== B1147A04.4-2 – Uncharacterized protein B1147A04.4-2, Oryza sativa ==

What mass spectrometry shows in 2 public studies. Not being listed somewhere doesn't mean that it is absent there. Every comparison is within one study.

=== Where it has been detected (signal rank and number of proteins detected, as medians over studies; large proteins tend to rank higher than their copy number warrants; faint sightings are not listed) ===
• seed	rank 2900 of 6000 (1 study)
• leaf	rank 3500 of 7500 (1 study)

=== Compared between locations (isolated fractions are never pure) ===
• seed vs leaf — Oryza sativa — 2.6-fold higher (n=3)